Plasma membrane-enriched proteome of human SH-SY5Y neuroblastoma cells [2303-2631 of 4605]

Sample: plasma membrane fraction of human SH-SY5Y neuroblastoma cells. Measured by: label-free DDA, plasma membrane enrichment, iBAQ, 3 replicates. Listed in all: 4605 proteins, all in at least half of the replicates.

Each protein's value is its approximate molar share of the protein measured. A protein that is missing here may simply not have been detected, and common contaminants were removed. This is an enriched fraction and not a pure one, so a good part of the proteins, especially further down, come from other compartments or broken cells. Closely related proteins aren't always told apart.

symbol,name,share (ppm),found_in
MRPL2,Large ribosomal subunit protein uL2m,22,3/3
HP1BP3,Heterochromatin protein 1-binding protein 3,22,3/3
TMEM263,Transmembrane protein 263,22,3/3
SLC9A6,Sodium/hydrogen exchanger 6,22,3/3
RFT1,Man(5)GlcNAc(2)-PP-dolichol translocation protein RFT1,22,3/3
MYG1,MYG1 exonuclease,22,3/3
SF1,Splicing factor 1,22,3/3
MRPL38,Large ribosomal subunit protein mL38,22,3/3
RRM2,Ribonucleoside-diphosphate reductase subunit M2,22,3/3
MRPS22,Small ribosomal subunit protein mS22,22,3/3
MTX3,Metaxin-3,22,3/3
GSK3B,Glycogen synthase kinase-3 beta,22,3/3
CNOT1,CCR4-NOT transcription complex subunit 1,22,3/3
GAMT,Guanidinoacetate N-methyltransferase,22,3/3
GEMIN6,Gem-associated protein 6,22,2/3
DMD,Dystrophin,22,3/3
CHCHD4,Mitochondrial intermembrane space import and assembly protein 40,22,3/3
SNRPB2,U2 small nuclear ribonucleoprotein B'',22,3/3
PLXNA3,Plexin-A3,22,3/3
FTH1,Ferritin heavy chain,22,3/3
MT-ND1,NADH-ubiquinone oxidoreductase chain 1,22,3/3
ZW10,Centromere/kinetochore protein zw10 homolog,22,3/3
TMEM65,Transmembrane protein 65,22,3/3
ZDHHC18,Palmitoyltransferase ZDHHC18,22,3/3
EIF5,Eukaryotic translation initiation factor 5,21,3/3
ADD3,Gamma-adducin,21,3/3
CDK2AP1,Cyclin-dependent kinase 2-associated protein 1,21,2/3
TSPAN7,Tetraspanin-7,21,3/3
ICAM2,Intercellular adhesion molecule 2,21,3/3
MFSD10,Major facilitator superfamily domain-containing protein 10,21,3/3
DLD,"Dihydrolipoyl dehydrogenase, mitochondrial",21,3/3
POGLUT3,Protein O-glucosyltransferase 3,21,3/3
XPNPEP1,Xaa-Pro aminopeptidase 1,21,3/3
NOLC1,Nucleolar and coiled-body phosphoprotein 1,21,3/3
HINT2,Adenosine 5'-monophosphoramidase HINT2,21,3/3
SCO2,"Protein SCO2 homolog, mitochondrial",21,3/3
CAMK4,Calcium/calmodulin-dependent protein kinase type IV,21,3/3
MFSD4B,Sodium-dependent glucose transporter 1,21,3/3
TOLLIP,Toll-interacting protein,21,3/3
ABI2,Abl interactor 2,21,3/3
CHMP1B,Charged multivesicular body protein 1b,21,3/3
ANO6,Anoctamin-6,21,3/3
HNRNPLL,Heterogeneous nuclear ribonucleoprotein L-like,21,3/3
CNDP2,Cytosolic non-specific dipeptidase,21,3/3
CUL3,Cullin-3,21,3/3
FLRT3,Leucine-rich repeat transmembrane protein FLRT3,21,3/3
ACTN1,Alpha-actinin-1,21,3/3
TMUB2,Transmembrane and ubiquitin-like domain-containing protein 2,21,3/3
EBNA1BP2,Probable rRNA-processing protein EBP2,21,2/3
B4GALT4,"Beta-1,4-galactosyltransferase 4",21,3/3
MOSPD2,Motile sperm domain-containing protein 2,21,3/3
MYOF,Myoferlin,21,2/3
MRPL55,Large ribosomal subunit protein mL55,21,3/3
LIX1L,LIX1-like protein,21,3/3
NDUFS6,"NADH dehydrogenase [ubiquinone] iron-sulfur protein 6, mitochondrial",21,3/3
FBXL20,F-box/LRR-repeat protein 20,20,3/3
SEC61A2,Protein transport protein Sec61 subunit alpha isoform 2,20,3/3
MRPL19,Large ribosomal subunit protein bL19m,20,3/3
DPAGT1,UDP-N-acetylglucosamine--dolichyl-phosphate N-acetylglucosaminephosphotransferase,20,3/3
LRRC8B,Volume-regulated anion channel subunit LRRC8B,20,3/3
MCTS1,Malignant T-cell-amplified sequence 1,20,3/3
EEPD1,Endonuclease/exonuclease/phosphatase family domain-containing protein 1,20,3/3
TOR3A,Torsin-3A,20,3/3
CNNM2,Metal transporter CNNM2,20,3/3
DNM2,Dynamin-2,20,3/3
MRPL9,Large ribosomal subunit protein bL9m,20,3/3
UBE2Z,Ubiquitin-conjugating enzyme E2 Z,20,2/3
ASIC1,Acid-sensing ion channel 1,20,3/3
KHSRP,Far upstream element-binding protein 2,20,3/3
NME3,Nucleoside diphosphate kinase 3,20,3/3
COPS8,COP9 signalosome complex subunit 8,20,3/3
MTAP,S-methyl-5'-thioadenosine phosphorylase,20,3/3
UBE2V1,Ubiquitin-conjugating enzyme E2 variant 1,20,2/3
NUDCD3,NudC domain-containing protein 3,20,3/3
PRKCI,Protein kinase C iota type,20,3/3
PDGFRA,Platelet-derived growth factor receptor alpha,20,3/3
EXOC4,Exocyst complex component 4,20,3/3
RPL7L1,Ribosomal protein uL30-like,20,2/3
ARL1,ADP-ribosylation factor-like protein 1,20,3/3
POPDC2,Popeye domain-containing protein 2,20,3/3
PCBD1,Pterin-4-alpha-carbinolamine dehydratase,20,2/3
CBX5,Chromobox protein homolog 5,20,3/3
SLMAP,Sarcolemmal membrane-associated protein,20,3/3
NCAPG,Condensin complex subunit 3,20,3/3
PREP,Prolyl endopeptidase,20,3/3
KCT2,Keratinocyte-associated transmembrane protein 2,20,3/3
CHORDC1,Cysteine and histidine-rich domain-containing protein 1,20,3/3
ARPC1B,Actin-related protein 2/3 complex subunit 1B,20,3/3
EIF2AK2,"Interferon-induced, double-stranded RNA-activated protein kinase",20,3/3
C1GALT1,Glycoprotein-N-acetylgalactosamine 3-beta-galactosyltransferase 1,20,3/3
TFG,Protein TFG,20,3/3
PTPA,Serine/threonine-protein phosphatase 2A activator,20,3/3
CCDC90B,"Coiled-coil domain-containing protein 90B, mitochondrial",20,3/3
MFAP4,Microfibril-associated glycoprotein 4,20,3/3
UBE2E2,Ubiquitin-conjugating enzyme E2 E2,20,2/3
HIP1,Huntingtin-interacting protein 1,20,3/3
UBXN1,UBX domain-containing protein 1,20,3/3
AGAP3,"Arf-GAP with GTPase, ANK repeat and PH domain-containing protein 3",20,3/3
SLC39A3,Zinc transporter ZIP3,20,3/3
CLCN5,H(+)/Cl(-) exchange transporter 5,20,3/3
SSRP1,FACT complex subunit SSRP1,20,3/3
RAC3,Ras-related C3 botulinum toxin substrate 3,20,2/3
MRPL58,Large ribosomal subunit protein mL62,19,3/3
MOV10,Helicase MOV-10,19,3/3
MREG,Melanoregulin,19,3/3
COPB2,Coatomer subunit beta',19,3/3
TBC1D24,TBC1 domain family member 24,19,3/3
AP1AR,AP-1 complex-associated regulatory protein,19,3/3
PIR,Pirin,19,3/3
SUCLG1,"Succinate--CoA ligase [ADP/GDP-forming] subunit alpha, mitochondrial",19,3/3
COA6,Cytochrome c oxidase assembly factor 6 homolog,19,3/3
SNRPN/SNRPB,Small nuclear ribonucleoprotein-associated protein N,19,3/3
AMFR,E3 ubiquitin-protein ligase AMFR,19,3/3
LRRC4B,Leucine-rich repeat-containing protein 4B,19,3/3
GNG8,Guanine nucleotide-binding protein G(I)/G(S)/G(O) subunit gamma-8,19,3/3
G6PD,Glucose-6-phosphate 1-dehydrogenase,19,3/3
TMEM11,"Transmembrane protein 11, mitochondrial",19,2/3
KIAA0319L,Dyslexia-associated protein KIAA0319-like protein,19,3/3
CIRBP,Cold-inducible RNA-binding protein,19,3/3
XPOT,Exportin-T,19,3/3
FXR1,RNA-binding protein FXR1,19,3/3
SLC19A1,Reduced folate transporter,19,3/3
SNX2,Sorting nexin-2,19,3/3
EXOSC1,Exosome complex component CSL4,19,3/3
TGFBR1,TGF-beta receptor type-1,19,3/3
RCN3,Reticulocalbin-3,19,3/3
KPNA4,Importin subunit alpha-3,19,3/3
ACADVL,"Very long-chain specific acyl-CoA dehydrogenase, mitochondrial",19,3/3
MICU1,"Calcium uptake protein 1, mitochondrial",19,3/3
DCTN6,Dynactin subunit 6,19,3/3
MRPS7,Small ribosomal subunit protein uS7m,19,3/3
VPS25,Vacuolar protein-sorting-associated protein 25,19,3/3
HIKESHI,Protein Hikeshi,19,2/3
GET4,Golgi to ER traffic protein 4 homolog,19,3/3
CBR1,Carbonyl reductase [NADPH] 1,19,3/3
C1orf43,Protein C1orf43,19,3/3
DNAJC7,DnaJ homolog subfamily C member 7,19,3/3
MTCL3,Microtubule cross-linking factor 3,19,3/3
CDKN2A/CDKN2B,Cyclin-dependent kinase inhibitor 2A,19,3/3
KPNA6,Importin subunit alpha-7,18,3/3
CLCN6,H(+)/Cl(-) exchange transporter 6,18,3/3
ACO2,"Aconitate hydratase, mitochondrial",18,3/3
EIF4G2,Eukaryotic translation initiation factor 4 gamma 2,18,3/3
YIPF1,Protein YIPF1,18,2/3
PYGB,"Glycogen phosphorylase, brain form",18,3/3
ERMP1,Endoplasmic reticulum metallopeptidase 1,18,3/3
LGALS3BP,Galectin-3-binding protein,18,3/3
STAM,Signal transducing adapter molecule 1,18,3/3
PLA2G15,Lysosomal phospholipase A and acyltransferase,18,3/3
AKAP1,"A-kinase anchor protein 1, mitochondrial",18,3/3
SLC43A1,Large neutral amino acids transporter small subunit 3,18,2/3
PPP1R16A,Protein phosphatase 1 regulatory subunit 16A,18,3/3
HSPBP1,Hsp70-binding protein 1,18,3/3
RANGAP1,Ran GTPase-activating protein 1,18,3/3
SRM,Spermidine synthase,18,3/3
RBM28,RNA-binding protein 28,18,3/3
CLASP1,CLIP-associating protein 1,18,3/3
VPS13A,Intermembrane lipid transfer protein VPS13A,18,3/3
CAPN1,Calpain-1 catalytic subunit,18,3/3
YTHDF2,YTH domain-containing family protein 2,18,3/3
ESD,S-formylglutathione hydrolase,18,3/3
POMGNT1,"Protein O-linked-mannose beta-1,2-N-acetylglucosaminyltransferase 1",18,3/3
APEH,Acylamino-acid-releasing enzyme,18,3/3
DAP3,Small ribosomal subunit protein mS29,18,3/3
DCTPP1,dCTP pyrophosphatase 1,18,3/3
CUL5,Cullin-5,18,3/3
SMARCA5,SWI/SNF-related matrix-associated actin-dependent regulator of chromatin subfamily A member 5,18,3/3
LMNA,Prelamin-A/C,18,3/3
NAA15,"N-alpha-acetyltransferase 15, NatA auxiliary subunit",18,3/3
MMP16,Matrix metalloproteinase-16,18,3/3
MCM3,DNA replication licensing factor MCM3,18,3/3
FARP2,"FERM, ARHGEF and pleckstrin domain-containing protein 2",18,3/3
PPID,Peptidyl-prolyl cis-trans isomerase D,18,3/3
EFR3A,Protein EFR3 homolog A,18,3/3
CCZ1/CCZ1B,Vacuolar fusion protein CCZ1 homolog,18,3/3
TOR1B,Torsin-1B,17,3/3
UGT8,2-hydroxyacylsphingosine 1-beta-galactosyltransferase,17,3/3
IGF2BP1,Insulin-like growth factor 2 mRNA-binding protein 1,17,3/3
C6orf47,Uncharacterized protein C6orf47,17,3/3
TIMP2,Metalloproteinase inhibitor 2,17,3/3
LSG1,Large subunit GTPase 1 homolog,17,3/3
MRPL45,Large ribosomal subunit protein mL45,17,3/3
DNAJB12,DnaJ homolog subfamily B member 12,17,3/3
TCEA1,Transcription elongation factor A protein 1,17,3/3
UNC45A,Protein unc-45 homolog A,17,3/3
MRPS17,Small ribosomal subunit protein uS17m,17,2/3
GLRX5,"Glutaredoxin-related protein 5, mitochondrial",17,3/3
NCAPD2,Condensin complex subunit 1,17,3/3
SLC2A8,"Solute carrier family 2, facilitated glucose transporter member 8",17,3/3
NACAD,NAC-alpha domain-containing protein 1,17,3/3
GALNT13,Polypeptide N-acetylgalactosaminyltransferase 13,17,3/3
NAA10,N-alpha-acetyltransferase 10,17,3/3
PGLS,6-phosphogluconolactonase,17,3/3
ARMCX2,Armadillo repeat-containing X-linked protein 2,17,3/3
CNTNAP1,Contactin-associated protein 1,17,3/3
PEX19,Peroxisomal biogenesis factor 19,17,3/3
SAP18,Histone deacetylase complex subunit SAP18,17,2/3
GLOD4,Glyoxalase domain-containing protein 4,17,3/3
NPM3,Nucleoplasmin-3,17,2/3
IDH1,Isocitrate dehydrogenase [NADP] cytoplasmic,17,3/3
MGAT2,"Alpha-1,6-mannosyl-glycoprotein 2-beta-N-acetylglucosaminyltransferase",17,3/3
SPTBN2,"Spectrin beta chain, non-erythrocytic 2",17,3/3
CHD4,Chromodomain-helicase-DNA-binding protein 4,17,3/3
TSNAX,Translin-associated protein X,17,3/3
SEPTIN10,Septin-10,17,3/3
SMPD1,Sphingomyelin phosphodiesterase,17,3/3
PCM1,Pericentriolar material 1 protein,17,3/3
RAB9B,Ras-related protein Rab-9B,17,3/3
SNX5,Sorting nexin-5,17,3/3
BZW2,eIF5-mimic protein 1,17,3/3
MRPL46,Large ribosomal subunit protein mL46,17,3/3
ALG9,"Alpha-1,2-mannosyltransferase ALG9",17,3/3
C11orf96,Uncharacterized protein C11orf96,17,3/3
NT5DC2,5'-nucleotidase domain-containing protein 2,17,3/3
ALDH7A1,Alpha-aminoadipic semialdehyde dehydrogenase,17,3/3
FSD1,Fibronectin type III and SPRY domain-containing protein 1,17,3/3
RAB3GAP1,Rab3 GTPase-activating protein catalytic subunit,17,3/3
SART3,"Spliceosome associated factor 3, U4/U6 recycling protein",17,3/3
EIF2A,Eukaryotic translation initiation factor 2A,17,3/3
FLNB,Filamin-B,17,3/3
AP3B1,AP-3 complex subunit beta-1,17,3/3
RGS19,Regulator of G-protein signaling 19,17,2/3
RRS1,Ribosome biogenesis regulatory protein homolog,16,2/3
UBE2O,(E3-independent) E2 ubiquitin-conjugating enzyme,16,3/3
SLC35A1,CMP-sialic acid transporter,16,3/3
KIF26B,Kinesin-like protein KIF26B,16,3/3
NUDT1,Oxidized purine nucleoside triphosphate hydrolase,16,3/3
LMTK2,Serine/threonine-protein kinase LMTK2,16,3/3
KCNH1,Voltage-gated delayed rectifier potassium channel KCNH1,16,3/3
BOP1,Ribosome biogenesis protein BOP1,16,2/3
PRPF6,Pre-mRNA-processing factor 6,16,2/3
FUBP3,Far upstream element-binding protein 3,16,2/3
IGFBPL1,Insulin-like growth factor-binding protein-like 1,16,3/3
CCNYL1,Cyclin-Y-like protein 1,16,3/3
SLC22A17,Solute carrier family 22 member 17,16,3/3
HUWE1,E3 ubiquitin-protein ligase HUWE1,16,3/3
IFT25,Intraflagellar transport protein 25 homolog,16,3/3
CSNK1A1/CSNK1A1L,Casein kinase I isoform alpha,16,3/3
RAB15,Ras-related protein Rab-15,16,2/3
SLC26A2,Sulfate transporter,16,3/3
EXOSC6,Exosome complex component MTR3,16,3/3
PSPC1,Paraspeckle component 1,16,3/3
HGSNAT,Heparan-alpha-glucosaminide N-acetyltransferase,16,3/3
TMEM51,Transmembrane protein 51,16,3/3
SHC1,SHC-transforming protein 1,16,3/3
SF3A2,Splicing factor 3A subunit 2,16,3/3
TMEM59,Transmembrane protein 59,16,3/3
TMPPE,Transmembrane protein with metallophosphoesterase domain,16,3/3
GOLGA5,Golgin subfamily A member 5,16,3/3
HSD17B7,3-keto-steroid reductase/17-beta-hydroxysteroid dehydrogenase 7,16,3/3
MAPK1,Mitogen-activated protein kinase 1,16,3/3
MGAT5,"Alpha-1,6-mannosylglycoprotein 6-beta-N-acetylglucosaminyltransferase A",16,3/3
ALG6,"Dolichyl pyrophosphate Man9GlcNAc2 alpha-1,3-glucosyltransferase",16,3/3
GALNT1,Polypeptide N-acetylgalactosaminyltransferase 1,16,3/3
AP1S2,AP-1 complex subunit sigma-2,16,2/3
SUB1,Activated RNA polymerase II transcriptional coactivator p15,16,3/3
HYCC1,Hyccin,16,3/3
VANGL1,Vang-like protein 1,16,3/3
CHPT1,Cholinephosphotransferase 1,16,2/3
MRPL3,Large ribosomal subunit protein uL3m,16,3/3
EDC4,Enhancer of mRNA-decapping protein 4,16,3/3
LRP8,Low-density lipoprotein receptor-related protein 8,16,3/3
LPCAT4,Lysophospholipid acyltransferase LPCAT4,16,3/3
NAT10,RNA cytidine acetyltransferase,16,3/3
STMN3,Stathmin-3,16,3/3
BPNT1,"3'(2'),5'-bisphosphate nucleotidase 1",16,3/3
TYMS,Thymidylate synthase,16,3/3
CLMP,CXADR-like membrane protein,16,3/3
CDK7,Cyclin-dependent kinase 7,16,2/3
NUP35,Nucleoporin NUP35,15,3/3
SMU1,WD40 repeat-containing protein SMU1,15,3/3
SLC27A1,Long-chain fatty acid transport protein 1,15,3/3
GGT7,Glutathione hydrolase 7,15,3/3
SRP19,Signal recognition particle 19 kDa protein,15,3/3
STRN,Striatin,15,3/3
FXR2,RNA-binding protein FXR2,15,3/3
SLC35F2,Solute carrier family 35 member F2,15,2/3
ACAT1,"Acetyl-CoA acetyltransferase, mitochondrial",15,3/3
RBM25,RNA-binding protein 25,15,3/3
PARP16,Protein mono-ADP-ribosyltransferase PARP16,15,3/3
COMMD9,COMM domain-containing protein 9,15,3/3
BCS1L,Mitochondrial chaperone BCS1,15,3/3
ZDHHC21,Palmitoyltransferase ZDHHC21,15,3/3
MLF2,Myeloid leukemia factor 2,15,2/3
NAMPT,Nicotinamide phosphoribosyltransferase,15,3/3
WASF2,Actin-binding protein WASF2,15,3/3
GRHPR,Glyoxylate reductase/hydroxypyruvate reductase,15,3/3
COPS5,COP9 signalosome complex subunit 5,15,3/3
USP30,Ubiquitin carboxyl-terminal hydrolase 30,15,3/3
DNAJB1,DnaJ homolog subfamily B member 1,15,3/3
PCDHGC3,Protocadherin gamma-C3,15,3/3
GPN3,GPN-loop GTPase 3,15,3/3
IDS,Iduronate 2-sulfatase,15,3/3
EXOC7,Exocyst complex component 7,15,3/3
SRP54,Signal recognition particle subunit SRP54,15,3/3
VASN,Vasorin,15,3/3
ECSIT,"Evolutionarily conserved signaling intermediate in Toll pathway, mitochondrial",15,3/3
APPL1,DCC-interacting protein 13-alpha,15,3/3
EXOSC2,Exosome complex component RRP4,15,3/3
PI4KA,Phosphatidylinositol 4-kinase alpha,15,3/3
ADCY7,Adenylate cyclase type 7,15,3/3
ACVRL1,Activin receptor type-1-like,15,3/3
TBL3,Transducin beta-like protein 3,15,3/3
VLDLR,Very low-density lipoprotein receptor,15,3/3
REEP2,Receptor expression-enhancing protein 2,15,3/3
SPPL3,Signal peptide peptidase-like 3,15,3/3
ATXN7L3B,Ataxin-7-like protein 3B,15,2/3
EXOSC7,Exosome complex component RRP42,15,2/3
PKP4,Plakophilin-4,15,3/3
THRAP3,Thyroid hormone receptor-associated protein 3,15,3/3
CNST,Consortin,15,3/3
SLC20A2,Sodium-dependent phosphate transporter 2,15,3/3
DHRS13,Dehydrogenase/reductase SDR family member 13,15,3/3
GET1,Guided entry of tail-anchored proteins factor 1,15,3/3
LAP3,Cytosol aminopeptidase,15,3/3
PLXNA4,Plexin-A4,15,3/3
TCAF1,TRPM8 channel-associated factor 1,15,3/3
PDS5A,Sister chromatid cohesion protein PDS5 homolog A,15,3/3
RUFY1,RUN and FYVE domain-containing protein 1,15,3/3
TMEM9B,Transmembrane protein 9B,15,3/3
TMEM64,Transmembrane protein 64,15,2/3
LDLR,Low-density lipoprotein receptor,15,3/3
RGS4,Regulator of G-protein signaling 4,15,3/3
CERS5,Ceramide synthase 5,15,2/3
CLTB,Clathrin light chain B,15,2/3
SRSF11,Serine/arginine-rich splicing factor 11,15,3/3
PRKAA1,5'-AMP-activated protein kinase catalytic subunit alpha-1,14,3/3
RABGAP1,Rab GTPase-activating protein 1,14,3/3
EXOSC9,Exosome complex component RRP45,14,2/3